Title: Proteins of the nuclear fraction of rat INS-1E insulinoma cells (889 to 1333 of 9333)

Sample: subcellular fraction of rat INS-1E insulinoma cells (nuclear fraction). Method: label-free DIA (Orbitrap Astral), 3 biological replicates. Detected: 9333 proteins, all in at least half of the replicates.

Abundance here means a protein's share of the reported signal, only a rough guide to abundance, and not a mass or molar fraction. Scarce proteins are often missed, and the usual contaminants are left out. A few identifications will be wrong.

Symbol,Name,Amount (%)
Hnrnph3,Heterogeneous nuclear ribonucleoprotein H3,0.016
Kpna3,Importin subunit alpha,0.016
Strbp,Spermatid perinuclear RNA-binding protein,0.016
Lsm3,U6 snRNA-associated Sm-like protein LSm3,0.016
Dkc1,H/ACA ribonucleoprotein complex subunit DKC1,0.016
Golga3,Golgin A3,0.016
Rrp7a,Ribosomal RNA-processing protein 7 homolog A,0.016
Dhrs7,Dehydrogenase/reductase 7,0.016
Usp7,Ubiquitin carboxyl-terminal hydrolase 7,0.016
Naca,Nascent polypeptide associated complex subunit alpha,0.016
Kidins220,Kinase D-interacting substrate of 220 kDa,0.016
Sphkap,"SPHK1 interactor, AKAP domain containing",0.016
Erh,Enhancer of rudimentary homolog,0.016
Mtcl2,Microtubule crosslinking factor 2,0.016
Brix1,Ribosome biogenesis protein BRX1 homolog,0.016
Skic8,Superkiller complex protein 8,0.016
Uggt1,UDP-glucose:glycoprotein glucosyltransferase 1,0.016
Kdelr1,ER lumen protein-retaining receptor 1,0.016
Ezh2,Histone-lysine N-methyltransferase EZH2,0.016
Ncbp3,Nuclear cap-binding protein subunit 3,0.016
Dnajc10,DnaJ homolog subfamily C member 10,0.016
Ppp2ca,Serine/threonine-protein phosphatase 2A catalytic subunit alpha isoform,0.016
Tomm70,Mitochondrial import receptor subunit TOM70,0.016
Ywhah,14-3-3 protein eta,0.016
Ogdh,2-oxoglutarate dehydrogenase complex component E1,0.016
Csnk2b,Casein kinase II subunit beta,0.016
Lyar,Cell growth-regulating nucleolar protein,0.016
Nudt16l1,Tudor-interacting repair regulator protein,0.016
Acly,ATP-citrate synthase,0.016
Fam120a,Family with sequence similarity 120 member A,0.016
Gnl2,Nucleolar GTP-binding protein 2,0.016
Fiz1,FLT3-interacting zinc finger 1,0.016
Iws1,"Interacts with SUPT6H, CTD assembly factor 1",0.016
Cpsf4,Cleavage and polyadenylation specificity factor subunit 4,0.016
Sec11a,Signal peptidase complex catalytic subunit SEC11A,0.015
Eml3,Echinoderm microtubule-associated protein-like 3,0.015
Agpat5,1-acylglycerol-3-phosphate O-acyltransferase 5,0.015
Mdn1,Midasin,0.015
Mtx3,Metaxin,0.015
Pom121,Nuclear envelope pore membrane protein POM 121,0.015
Utp3,Something about silencing protein 10,0.015
Eif3h,Eukaryotic translation initiation factor 3 subunit H,0.015
Mettl18,Histidine protein methyltransferase 1 homolog,0.015
Bcl7a,B-cell CLL/lymphoma 7 protein family member A,0.015
Txndc5,protein disulfide-isomerase,0.015
Atp5pb,"ATP synthase peripheral stalk subunit b, mitochondrial",0.015
Fhod3,Formin homology 2 domain containing 3,0.015
Ints3,Integrator complex subunit 3,0.015
Stag2,Cohesin subunit SA,0.015
Sltm,SAFB-like transcription modulator,0.015
St18,ST18 C2H2C-type zinc finger transcription factor,0.015
Cebpz,CCAAT/enhancer-binding protein zeta,0.015
Senp2,Sentrin-specific protease 2,0.015
Sfxn3,Sidoreflexin,0.015
Upf1,Regulator of nonsense transcripts 1,0.015
Rrbp1,Ribosome-binding protein 1,0.015
Ndufab1,Acyl carrier protein,0.015
Rrs1,Ribosome biogenesis regulatory protein homolog,0.015
Pdcd11,Protein RRP5 homolog,0.015
Eif3a,Eukaryotic translation initiation factor 3 subunit A,0.015
Eif3c,Eukaryotic translation initiation factor 3 subunit C,0.015
Senp3,SUMO specific peptidase 3,0.015
Srek1,Splicing regulatory glutamic acid and lysine rich protein 1,0.015
Lamp2,Lysosome-associated membrane glycoprotein 2,0.015
C2cd5,C2 calcium-dependent domain containing 5,0.015
Fmr1,Fragile X messenger ribonucleoprotein 1,0.015
Cntn1,Contactin-1,0.015
Gnb1,Guanine nucleotide-binding protein G(I)/G(S)/G(T) subunit beta-1,0.015
Meaf6,Chromatin modification-related protein MEAF6,0.015
Cbx8,Chromobox 8,0.015
Ddx18,ATP-dependent RNA helicase,0.015
Mogs,Mannosyl-oligosaccharide glucosidase,0.015
Atad3a,ATPase family AAA domain-containing protein 3A,0.015
Ruvbl1,RuvB-like 1,0.015
Pam,Peptidylglycine alpha-amidating monooxygenase,0.015
Rhot1,Ras homolog gene family member T1,0.015
Ubap2l,Ubiquitin associated protein 2-like,0.015
Pabpc4,Polyadenylate-binding protein,0.015
Cct2,T-complex protein 1 subunit beta,0.015
Tmod2,Tropomodulin-2,0.015
Rab39a,small monomeric GTPase,0.015
Chd6,Chromodomain helicase DNA binding protein 6,0.015
Acsl4,Long-chain-fatty-acid--CoA ligase 4,0.015
Atp6ap2,Renin receptor,0.015
Gtf2i,General transcription factor II-I,0.014
Tmed9,Transmembrane emp24 domain-containing protein 9,0.014
Eif3l,Eukaryotic translation initiation factor 3 subunit L,0.014
Capzb,F-actin-capping protein subunit beta,0.014
Fam120b,Family with sequence similarity 120 member B,0.014
Arpc3,Actin-related protein 2/3 complex subunit 3,0.014
Ergic1,Endoplasmic reticulum-Golgi intermediate compartment protein,0.014
Tubal3,Tubulin alpha chain,0.014
Leo1,RNA polymerase-associated protein LEO1,0.014
Hip1,Huntingtin interacting protein 1,0.014
Eif3f,Eukaryotic translation initiation factor 3 subunit F,0.014
Nolc1,Nucleolar and coiled-body phosphoprotein 1,0.014
Cox7b,"Cytochrome c oxidase subunit 7B, mitochondrial",0.014
Srsf10,Serine and arginine rich splicing factor 10,0.014
Crnkl1,Crooked neck-like protein 1,0.014
Dctn2,Dynactin subunit 2,0.014
Eif3e,Eukaryotic translation initiation factor 3 subunit E,0.014
Arl8b,ADP-ribosylation factor-like protein 8B,0.014
Pot1,Protection of telomeres protein 1,0.014
Armcx3,Armadillo repeat-containing X-linked protein 3,0.014
Ctnnd2,Catenin delta 2,0.014
Eif5b,Eukaryotic translation initiation factor 5B,0.014
Pcid2,PCI domain-containing protein 2,0.014
Wbp11,WW domain-binding protein 11,0.014
Ythdc1,YTH domain-containing protein 1,0.014
Epb41,Protein 4.1,0.014
Zfta,Zinc finger translocation associated,0.014
Syp,Synaptophysin,0.014
Wdr82,WD repeat domain 82,0.014
Ndrg1,Protein NDRG1,0.014
Rab18,Ras-related protein Rab-18,0.014
Smarcd1,"SWI/SNF related, matrix associated, actin dependent regulator of chromatin, subfamily d, member 1",0.014
Prkaca,cAMP-dependent protein kinase catalytic subunit alpha,0.014
Msi2,Musashi RNA-binding protein 2,0.014
Eif3d,Eukaryotic translation initiation factor 3 subunit D,0.014
Ngdn,Neuroguidin,0.014
Ppia,Peptidyl-prolyl cis-trans isomerase A,0.014
Pop1,"POP1 homolog, ribonuclease P/MRP subunit",0.014
Ints5,Integrator complex subunit 5,0.013
Cask,Calcium/calmodulin dependent serine protein kinase,0.013
Pqbp1,Polyglutamine-binding protein 1,0.013
Syne2,Nesprin-2,0.013
Mbd2,Methyl-CpG binding domain protein 2,0.013
Sun1,Sad1 and UNC84 domain containing 1,0.013
Cct6a,Chaperonin containing TCP1 subunit 6A,0.013
Uhrf1,E3 ubiquitin-protein ligase UHRF,0.013
Nkap,NF-kappa-B-activating protein,0.013
Daxx,Death domain-associated protein 6,0.013
Gaa,Lysosomal alpha-glucosidase,0.013
Prkcsh,Glucosidase 2 subunit beta,0.013
Fbxo11,F-box only protein 11,0.013
Rtraf,"RNA transcription, translation and transport factor protein",0.013
Eno1,Alpha-enolase,0.013
Khsrp,Far upstream element-binding protein 2,0.013
Ptprn2,Receptor-type tyrosine-protein phosphatase N2,0.013
Fxyd6,FXYD domain-containing ion transport regulator 6,0.013
Sqstm1,Sequestosome-1,0.013
C1h11orf98,Similar to human chromosome 11 open reading frame 98,0.013
Maoa,Amine oxidase,0.013
Trim24,RING-type E3 ubiquitin transferase,0.013
Pkm,Pyruvate kinase PKM,0.013
Ftsj3,pre-rRNA 2'-O-ribose RNA methyltransferase FTSJ3,0.013
Pwp1,"PWP1 homolog, endonuclein",0.013
Smarca2,"SWI/SNF related, matrix associated, actin dependent regulator of chromatin, subfamily a, member 2",0.013
Chga,Chromogranin-A,0.013
Golgb1,Golgin B1,0.013
Rcor3,REST corepressor 3,0.013
Map9,Microtubule-associated protein 9,0.013
Gpc4,Glypican 4,0.013
Atp6v1d,V-type proton ATPase subunit D,0.013
Rrp1b,Ribosomal RNA processing 1B,0.013
Coro2a,Coronin,0.013
Gng12,Guanine nucleotide-binding protein subunit gamma,0.013
Arpc5l,Actin-related protein 2/3 complex subunit 5-like protein,0.013
Faf2,Fas associated factor family member 2,0.013
Hacd3,Very-long-chain (3R)-3-hydroxyacyl-CoA dehydratase,0.013
Atad2,ATPase family AAA domain-containing protein 2,0.013
Lamtor1,Ragulator complex protein LAMTOR1,0.013
Mkrn2,E3 ubiquitin-protein ligase makorin-2,0.013
Nsf,Vesicle-fusing ATPase,0.013
Ints7,Integrator complex subunit 7,0.013
Fam98a,Protein FAM98A,0.013
Erc1,ELKS/RAB6-interacting/CAST family member 1,0.013
Cdk11b,Cyclin-dependent kinase 11B,0.013
Tmem201,Transmembrane protein 201,0.013
Wdr33,WD repeat domain 33,0.013
Farp1,"FERM, ARHGEF and pleckstrin domain-containing protein 1",0.013
Eea1,Early endosome antigen 1,0.013
Capza1,F-actin-capping protein subunit alpha-1,0.013
Ebna1bp2,EBNA1 binding protein 2,0.013
Arid1b,AT-rich interaction domain 1B,0.013
Spcs2,Signal peptidase complex subunit 2,0.013
Arhgef11,Rho guanine nucleotide exchange factor 11,0.013
Nploc4,Nuclear protein localization protein 4 homolog,0.013
Pabpc1l2b,"Poly(A) binding protein, cytoplasmic 1-like 2A",0.013
Tmco1,Calcium load-activated calcium channel,0.013
LOC120102832,RNA-binding protein 12B-A-like,0.013
Ctcf,Transcriptional repressor CTCF,0.013
Gprin1,G protein-regulated inducer of neurite outgrowth 1,0.013
Pnisr,PNN interacting serine and arginine rich protein,0.013
Tufm,"Elongation factor Tu, mitochondrial",0.013
Rrp12,Ribosomal RNA processing 12,0.013
Fubp3,Far upstream element binding protein 3,0.013
Znf8,Zinc finger protein 8,0.013
Sec61a1,Protein transport protein Sec61 subunit alpha isoform 1,0.013
Paf1,RNA polymerase II-associated factor 1 homolog,0.013
Kif5b,Kinesin-1 heavy chain,0.012
Rundc3a,RUN domain-containing protein 3A,0.012
Cyb5r3,NADH-cytochrome b5 reductase 3,0.012
Tll1,Metalloendopeptidase,0.012
Phrf1,PHD and RING finger domain-containing protein 1,0.012
Gnai3,Guanine nucleotide-binding protein G(i) subunit alpha-3,0.012
Purb,Transcriptional regulator protein Pur-beta,0.012
Ddx24,ATP-dependent RNA helicase,0.012
Gpatch8,G patch domain containing 8,0.012
Rapgef4,Rap guanine nucleotide exchange factor 4,0.012
Ddx47,RNA helicase,0.012
Lrpprc,"Leucine-rich PPR motif-containing protein, mitochondrial",0.012
Dctn1,Dynactin subunit 1,0.012
Zfr,Zinc finger RNA-binding protein,0.012
Supt16h,FACT complex subunit,0.012
Gk,Glycerol kinase,0.012
Eif3g,Eukaryotic translation initiation factor 3 subunit G,0.012
Nol12,Nucleolar protein 12,0.012
Ints11,Integrator complex subunit 11,0.012
Pcnt,Pericentrin,0.012
Gnaq,Guanine nucleotide-binding protein subunit alpha,0.012
Pcgf2,Polycomb group RING finger protein 2,0.012
Ndufa3,NADH dehydrogenase [ubiquinone] 1 alpha subcomplex subunit 3,0.012
Mia3,MIA SH3 domain ER export factor 3,0.012
Larp1,"La ribonucleoprotein 1, translational regulator",0.012
Dync1li1,Cytoplasmic dynein 1 light intermediate chain 1,0.012
Rcor1,REST corepressor 1,0.012
Bak1,Bcl-2 homologous antagonist/killer,0.012
Zbtb20,Zinc finger and BTB domain containing 20,0.012
Urb1,URB1 ribosome biogenesis homolog,0.012
Bend7,BEN domain containing 7,0.012
G3bp2,G3BP stress granule assembly factor 2,0.012
Dnmt1,DNA (cytosine-5)-methyltransferase,0.012
Slc7a5,Large neutral amino acids transporter small subunit 1,0.012
Myo1c,Unconventional myosin-Ic,0.012
Chd1,Chromodomain helicase DNA binding protein 1,0.012
Slit2,Slit guidance ligand 2,0.012
Nap1l1,Nucleosome assembly protein 1-like 1,0.012
Eif3b,Eukaryotic translation initiation factor 3 subunit B,0.012
Cnbp,CCHC-type zinc finger nucleic acid binding protein,0.012
Tmod1,Tropomodulin 1,0.012
A1cf,APOBEC1 complementation factor,0.012
Tm9sf3,Transmembrane 9 superfamily member,0.012
Nom1,Nucleolar MIF4G domain-containing protein 1,0.012
Dync1i2,Cytoplasmic dynein 1 intermediate chain 2,0.012
Nxt1,NTF2-related export protein,0.012
Iapp,Islet amyloid polypeptide,0.012
Ddx31,ATP-dependent RNA helicase,0.012
Rbm42,RNA-binding protein 42,0.012
Ccar1,Cell division cycle and apoptosis regulator protein 1,0.012
Sdad1,Protein SDA1 homolog,0.012
Flot1,Flotillin-1,0.012
Rps12,40S ribosomal protein S12,0.012
Dhx57,RNA helicase,0.012
Stx7,Syntaxin-7,0.012
Sorbs1,Sorbin and SH3 domain containing 1,0.012
Mki67,Marker of proliferation Ki-67,0.012
Kdm2a,[histone H3]-dimethyl-L-lysine(36) demethylase,0.012
Lzts2,Leucine zipper putative tumor suppressor 2,0.012
Usp43,ubiquitinyl hydrolase 1,0.012
Tpm2,Tropomyosin beta chain,0.012
Cct3,T-complex protein 1 subunit gamma,0.012
Rpf1,Ribosome production factor 1,0.011
Tollip,Toll-interacting protein,0.011
Lsm2,U6 snRNA-associated Sm-like protein LSm2,0.011
Pls1,Plastin 1,0.011
Sp110,Sp110 nuclear body protein,0.011
Smc6,Structural maintenance of chromosomes protein 6,0.011
Rap1a,Ras-related protein Rap-1A,0.011
Orc5,Origin recognition complex subunit 5,0.011
Myo19,Unconventional myosin-XIX,0.011
Aen,Apoptosis-enhancing nuclease,0.011
Mphosph10,U3 small nucleolar ribonucleoprotein protein MPP10,0.011
Atp5mg,"ATP synthase F(0) complex subunit g, mitochondrial",0.011
Rbm15,RNA binding motif protein 15,0.011
Ggt7,Glutathione hydrolase 7,0.011
Lsm4,U6 snRNA-associated Sm-like protein LSm4,0.011
Baiap2,BAR/IMD domain-containing adapter protein 2,0.011
Pld3,5'-3' exonuclease PLD3,0.011
Pcna,Proliferating cell nuclear antigen,0.011
Peg3,Paternally-expressed gene 3 protein,0.011
Pum3,Pumilio homolog 3,0.011
Snu13,NHP2-like protein 1,0.011
Cltb,Clathrin light chain B,0.011
Zc3hc1,Zc3hc1 protein,0.011
Akap17a,A-kinase anchoring protein 17A,0.011
Cd200,OX-2 membrane glycoprotein,0.011
Hspe1,"10 kDa heat shock protein, mitochondrial",0.011
Tor1aip1,Torsin-1A-interacting protein 1,0.011
Slc25a24,Solute carrier family 25 member 24,0.011
Mfap1a,Microfibrillar-associated protein 1A,0.011
Prkra,Interferon-inducible double-stranded RNA-dependent protein kinase activator A,0.011
Strap,Serine-threonine kinase receptor-associated protein,0.011
Eif4a1,RNA helicase,0.011
Itfg1,Integrin alpha FG-GAP repeat containing 1,0.011
Eps15,Epidermal growth factor receptor pathway substrate 15,0.011
Thy1,Thy-1 membrane glycoprotein,0.011
Rnmt,mRNA cap guanine-N(7) methyltransferase,0.011
Scai,Protein SCAI,0.011
Rexo4,RNA exonuclease 4,0.011
Hsp90aa1,Heat shock protein HSP 90-alpha,0.011
Ssr1,Translocon-associated protein subunit alpha,0.011
Gemin5,Gem-associated protein 5,0.011
Snrpf,Small nuclear ribonucleoprotein F,0.011
Dek,Protein DEK,0.011
Psmd2,26S proteasome non-ATPase regulatory subunit 2,0.011
Eef1d,Elongation factor 1-delta,0.011
Rps19bp1,Active regulator of SIRT1,0.011
Arcn1,Coatomer subunit delta,0.011
Rab10,small monomeric GTPase,0.011
Gucy2c,Guanylyl cyclase C,0.011
Cct4,T-complex protein 1 subunit delta,0.011
Slc7a2,Cationic amino acid transporter 2,0.011
Rab5b,small monomeric GTPase,0.011
Klc2,Kinesin light chain,0.011
Ezr,Ezrin,0.011
Top1,DNA topoisomerase 1,0.011
Zcchc8,Zinc finger CCHC domain-containing protein 8,0.011
Gtpbp4,Nucleolar GTP-binding protein 1,0.011
Prps1l3,Ribose-phosphate pyrophosphokinase 1,0.011
Esyt1,Extended synaptotagmin-1,0.011
Phc1,Polyhomeotic homolog 1,0.011
Akap9,A-kinase anchoring protein 9,0.01
Plec,Plectin,0.01
Mgst1,Microsomal glutathione S-transferase 1,0.01
Eno2,Gamma-enolase,0.01
Orc3,Origin recognition complex subunit 3,0.01
Nsa2,Ribosome biogenesis protein NSA2 homolog,0.01
Pbrm1,Polybromo 1,0.01
Dcaf7,DDB1- and CUL4-associated factor 7,0.01
Cdc40,Pre-mRNA-processing factor 17,0.01
Clasrp,CLK4-associating serine/arginine rich protein,0.01
Ghitm,Growth hormone-inducible transmembrane protein,0.01
Nol9,Polynucleotide 5'-hydroxyl-kinase NOL9,0.01
Pdhb,"Pyruvate dehydrogenase E1 component subunit beta, mitochondrial",0.01
Dhx30,ATP-dependent RNA helicase DHX30,0.01
Rragd,Ras-related GTP-binding protein,0.01
Timm17b,Translocase of inner mitochondrial membrane 17b,0.01
Smc5,Structural maintenance of chromosomes protein 5,0.01
Slx9,SLX9 ribosome biogenesis factor,0.01
Eif3m,Eukaryotic translation initiation factor 3 subunit M,0.01
Ppfibp1,PPFIA binding protein 1,0.01
Trim35,Tripartite motif-containing 35,0.01
Gcc2,GRIP and coiled-coil domain-containing protein 2,0.01
Gtf2ird1,General transcription factor II-I repeat domain-containing protein 1,0.01
Cd81,Tetraspanin,0.01
Bcas2,Pre-mRNA-splicing factor SPF27,0.01
Abcc8,ATP-binding cassette sub-family C member 8,0.01
Slc25a10,Mitochondrial dicarboxylate carrier,0.01
Tnpo3,Transportin 3,0.01
Ablim2,"Actin binding LIM protein family, member 2",0.01
Llph,Protein LLP homolog,0.01
Nepro,Nucleolus and neural progenitor protein,0.01
Erlin2,Erlin-2,0.01
Ints6,Integrator complex subunit 6,0.01
Actg2,"Actin, gamma-enteric smooth muscle",0.01
Emd,Emerin,0.01
Hells,Proliferation-associated SNF2-like protein,0.01
Slc12a9,Solute carrier family 12 member 9,0.01
Slc30a8,Proton-coupled zinc antiporter SLC30A8,0.01
Pcsk1,Neuroendocrine convertase 1,0.01
Mad2l1,Mitotic spindle assembly checkpoint protein MAD2A,0.01
Cenpq,Centromere protein Q,0.01
Exosc5,Exosome complex component RRP46,0.01
Tmem109,Voltage-gated monoatomic cation channel TMEM109,0.01
Rpp40,Ribonuclease P protein subunit p40,0.01
Srpk1,SRSF protein kinase 1,0.01
Arid1a,AT-rich interaction domain 1A,0.01
Tor1a,Torsin-1A,0.01
Dhcr7,7-dehydrocholesterol reductase,0.01
Srsf9,Serine/arginine-rich splicing factor 9,0.01
Bsn,Bassoon (presynaptic cytomatrix protein),0.01
Zmym4,Zinc finger MYM-type containing 4,0.01
Ckap4,Cytoskeleton-associated protein 4,0.01
Atp5pd,"ATP synthase peripheral stalk subunit d, mitochondrial",0.01
Scn3a,Sodium channel protein,0.01
Cactin,Splicing factor Cactin,0.01
Igfbp3,Insulin-like growth factor-binding protein 3,0.01
Tgfbi,Transforming growth factor-beta-induced protein ig-h3,0.01
Itsn2,Intersectin 2,0.01
Cdh2,Cadherin-2,0.01
Heatr1,HEAT repeat-containing protein 1,0.0099
Wdr12,Ribosome biogenesis protein WDR12,0.0099
Clk3,dual-specificity kinase,0.0099
Tmx4,Thioredoxin-related transmembrane protein 4,0.0099
Zfp462,Zinc finger protein 462,0.0099
Jup,Junction plakoglobin,0.0099
Setbp1,SET binding protein 1,0.0099
Dclk2,Serine/threonine-protein kinase DCLK2,0.0099
Aldh3a2,Aldehyde dehydrogenase family 3 member A2,0.0099
Mak16,Protein MAK16 homolog,0.0098
Zbtb10,Zinc finger and BTB domain containing 10,0.0098
Napa,Alpha-soluble NSF attachment protein,0.0098
Tram1,Translocating chain-associated membrane protein 1,0.0098
Prps2,Ribose-phosphate pyrophosphokinase 2,0.0098
Map6,Microtubule-associated protein 6,0.0098
Myt1,Myelin transcription factor 1,0.0098
Dync1li2,Cytoplasmic dynein 1 light intermediate chain 2,0.0098
Sec16a,Protein transport protein sec16,0.0098
Brpf1,"Bromodomain and PHD finger containing, 1",0.0098
Adnp2,ADNP homeobox 2,0.0097
Copa,Coatomer subunit alpha,0.0097
Sorl1,Sortilin-related receptor,0.0097
Ankhd1,K Homology domain-containing protein,0.0097
Dlg1,Disks large homolog 1,0.0097
Ndufa7,NADH dehydrogenase [ubiquinone] 1 alpha subcomplex subunit 7,0.0097
Gcg,Glucagon,0.0097
Cltrn,Collectrin,0.0097
Gtf3c1,General transcription factor IIIC subunit 1,0.0097
Ddx49,Probable ATP-dependent RNA helicase DDX49,0.0097
Prdx4,Peroxiredoxin-4,0.0096
Agfg1,Arf-GAP domain and FG repeat-containing protein 1,0.0096
Uqcrb,Cytochrome b-c1 complex subunit 7,0.0096
Mbd3,Methyl-CpG binding domain protein 3,0.0096
Nufip2,Nuclear FMR1 interacting protein 2,0.0096
Pop4,Ribonuclease P protein subunit p29,0.0096
Iqgap2,IQ motif containing GTPase activating protein 2,0.0096
Mmtag2,Multiple myeloma tumor-associated protein 2 homolog,0.0096
Nsmce1,Non-structural maintenance of chromosomes element 1 homolog,0.0096
Atp1b3,Sodium/potassium-transporting ATPase subunit beta-3,0.0096
Rab3b,Ras-related protein Rab-3B,0.0096
Timm23-ps8,Mitochondrial import inner membrane translocase subunit TIM23,0.0096
Ruvbl2,RuvB-like helicase,0.0095
Oat,"Ornithine aminotransferase, mitochondrial",0.0095
Nsun2,tRNA (cytosine(34)-C(5))-methyltransferase,0.0095
Cwc22,Pre-mRNA-splicing factor CWC22 homolog,0.0094
Cep170,Centrosomal protein 170,0.0094
Sntb2,Beta-2-syntrophin,0.0094
Clic5,Chloride intracellular channel protein,0.0094
Atp9a,Phospholipid-transporting ATPase,0.0094
Vgf,Neurosecretory protein VGF,0.0094
Mpp2,MAGUK p55 subfamily member 2,0.0093
Noc4l,Nucleolar complex protein 4 homolog,0.0093
Snrpb2,Small nuclear ribonucleoprotein polypeptide B2,0.0093
Dnaja2,DnaJ homolog subfamily A member 2,0.0093
Ap1g1,AP-1 complex subunit gamma,0.0093
Rp2,Protein XRP2,0.0093
Ibtk,Inhibitor of Bruton tyrosine kinase,0.0093
Alg2,"Alpha-1,3/1,6-mannosyltransferase ALG2",0.0093
Utrn,Utrophin,0.0093
Epb41l3,Erythrocyte membrane protein band 4.1-like 3,0.0092
Akap8l,A-kinase anchoring protein 8 like,0.0092
Mau2,MAU2 chromatid cohesion factor homolog,0.0092
Atp2a3,Calcium-transporting ATPase,0.0092
Polr2d,RNA polymerase II subunit D,0.0092
Cobl,Cordon-bleu WH2 repeat protein,0.0092
Atm,Serine-protein kinase ATM,0.0092
Cdh4,Cadherin-4,0.0092
Syt5,Synaptotagmin-5,0.0092
Pcyox1,Prenylcysteine oxidase 1,0.0092
Nnt,proton-translocating NAD(P)(+) transhydrogenase,0.0092
Ncam2,Neural cell adhesion molecule 2,0.0092
Wrnip1,ATPase WRNIP1,0.0092
LOC102546572,Zinc finger protein 709-like,0.0092
Herc2,E3 ubiquitin-protein ligase HERC2,0.0091